## RRB1, Ribosome assembly protein RRB1 in Saccharomyces cerevisiae

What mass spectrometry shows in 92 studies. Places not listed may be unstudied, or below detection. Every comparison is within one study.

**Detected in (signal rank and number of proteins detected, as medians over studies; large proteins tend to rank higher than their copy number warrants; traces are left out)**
  cultured cells: no. 900 of 3000 (78 studies, middle half 680 to 1200)
  colonies: no. 1300 of 2500 (1 study)
  meiotic cells: no. 1500 of 2600 (1 study)

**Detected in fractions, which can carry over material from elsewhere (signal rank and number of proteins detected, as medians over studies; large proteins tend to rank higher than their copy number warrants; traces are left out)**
  cultured cells, 78,000 g pellet: no. 270 of 2800 (1 study)
  cultured cells, ribosomes: no. 260 of 1900 (1 study)
  cultured cells, 24,000 g pellet: no. 380 of 3400 (1 study)
  cultured cells, insoluble fraction: no. 400 of 2800 (1 study)
  cultured cells, chromatin: no. 500 of 4300 (2 studies, 410 to 580)
  cultured cells, polysome fraction F4: no. 220 of 810 (1 study)
  cultured cells, 12,000 g pellet: no. 540 of 3600 (1 study)
  cultured cells, nucleus: no. 650 of 3400 (2 studies, 500 to 800)
  cultured cells, soluble fraction: no. 590 of 2700 (2 studies)
  cultured cells, 6,000 g pellet: no. 770 of 4000 (1 study)
  cultured cells, cytosol: no. 630 of 2600 (1 study)
  cultured cells, crude membranes: no. 770 of 3500 (1 study)
  cultured cells, mitochondria: no. 720 of 3000 (1 study)
  cultured cells, 1,000 g pellet: no. 890 of 3900 (1 study)
  cultured cells, 3,000 g pellet: no. 990 of 3900 (1 study)

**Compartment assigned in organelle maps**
  nucleus: yeast cells

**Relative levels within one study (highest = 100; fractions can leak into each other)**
  fractions of cultured cells: crude membranes 100, whole 67, carbonate-washed membranes 60, ER membranes, Rtn1 immunoisolation 25
  fractions of cultured cells: 78,000 g pellet 100, 24,000 g pellet 71, 12,000 g pellet 56, 6,000 g pellet 46, down to 3,000 g pellet 35

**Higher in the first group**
  whi2 deletion vs wild type, in Saccharomyces cerevisiae P1 strain colonies grown 4 days on GMA medium: 1.6× (n=3)
  psr1 psr2 double deletion vs wild type, in Saccharomyces cerevisiae P1 strain colonies grown 4 days on GMA medium: 1.6× (n=3)
  2 h recovery vs YPE growth, wild type, in Saccharomyces cerevisiae cells: 1.6× (n=3)
  PMR1 deletion vs wild type, in Saccharomyces cerevisiae cells grown on synthetic minimal glucose medium for 24 h: 1.3× (n=3)

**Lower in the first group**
  tunicamycin (4 h) vs untreated, in wild-type Saccharomyces cerevisiae cells grown in SCD medium: 2.1× (n=4)
  tunicamycin (4 h) vs untreated, in rpn4 deletion cells, in wild-type Saccharomyces cerevisiae cells grown in SCD medium: 1.6× (n=4)
  42 °C for 30 min vs 25 °C, in soluble fraction of Saccharomyces cerevisiae cultures: 1.6× (n=6)
  46 °C for 30 min vs 25 °C, in soluble fraction of Saccharomyces cerevisiae cultures: 3.2× (n=3)
  42 °C for 60 min vs 25 °C, Hsf1-depleted Msn2/4-deleted cells, in Saccharomyces cerevisiae cells: 2× (n=3)
  Hsf1 depletion with Msn2/Msn4 deletion vs wild type, at 42 °C for 60 min, in Saccharomyces cerevisiae cells: 1.9× (n=3)
  0.45 mM H2O2 (15 min) vs untreated, monosome fraction, in sucrose gradient fractions of formaldehyde-crosslinked cytoplasmic extracts from Saccharomyces cerevisiae BY4741 cells: 1.8× (n=4)
  2 ug/ml tunicamycin (3 h) vs untreated, in whole-cell homogenate of Saccharomyces cerevisiae (strain SSY122) cells grown in SCD medium: 1.7× (n=3)
  ethanol vs glucose as carbon source, wild type, in Saccharomyces cerevisiae cells: 2.2× (n=4)

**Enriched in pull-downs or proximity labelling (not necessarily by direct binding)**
  Lsm1-TAP pull-down vs total extract, in TAP-tag purifications from Saccharomyces cerevisiae cells vs total protein extract of Saccharomyces cerevisiae cells: 8× (n=3)

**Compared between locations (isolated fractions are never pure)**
  pellet vs supernatant fraction, unstressed, in high-speed sedimentation fractions of cross-linked lysate of Saccharomyces cerevisiae cells expressing Myc-tagged Tpk3: 3.3× higher (n=3)
  Elo3-isolated ER membranes vs whole cell lysate, in Saccharomyces cerevisiae cells expressing Elo3 bait grown in SCD complete medium: 3.1× lower (n=3)
  Rtn1-isolated ER membranes vs whole cell lysate, in Saccharomyces cerevisiae cells expressing Rtn1 bait grown in SCD complete medium: 3.4× lower (n=3)

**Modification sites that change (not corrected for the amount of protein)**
  S5 phosphorylation (Q04225): rim15 deletion vs wild type, both treated with rapamycin for 1 h, in Saccharomyces cerevisiae cells grown in synthetic dextrose complete medium: 2.3× higher (n=3)
  S5 phosphorylation (Q04225): nocodazole mitotic arrest (90 min) vs early S-phase (30 min) after release from G1, in W303 Saccharomyces cerevisiae cells synchronized in G1 with alpha factor and released: 1.3× lower (n=3)
  S5 phosphorylation (Q04225): nitrogen starvation vs exponential growth, wild type, in Saccharomyces cerevisiae wild-type cells grown in synthetic dextrose complete medium: 1.8× higher (n=6)
  S5 phosphorylation (Q04225): starvation vs exponential growth, in Saccharomyces cerevisiae BY4741 cells: 4.6× lower (n=2)
  T79 phosphorylation (Q04225): nitrogen starvation vs exponential growth, wild type, in Saccharomyces cerevisiae wild-type cells grown in synthetic dextrose complete medium: 2.8× higher (n=6)